Putative signal recognition particle protein (CTHT_0006870) in Chaetomium thermophilum

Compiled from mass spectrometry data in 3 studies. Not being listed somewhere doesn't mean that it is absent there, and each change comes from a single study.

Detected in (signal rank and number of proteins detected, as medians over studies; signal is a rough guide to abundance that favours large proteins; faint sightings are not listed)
- cultured cells  no. 2300 of 5000 (1 study)
- mycelium  no. 2200 of 3700 (1 study)

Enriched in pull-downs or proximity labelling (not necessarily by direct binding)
- SND3-TwinStrep/CCDC47-FLAG pull-down vs wild-type control pull-down, both in the ribosome-pellet fraction [ribosome-pellet fraction of anti-FLAG pull-downs from Chaetomium thermophilum membranes]: quantified only in SND3/CCDC47 pellet (n=4)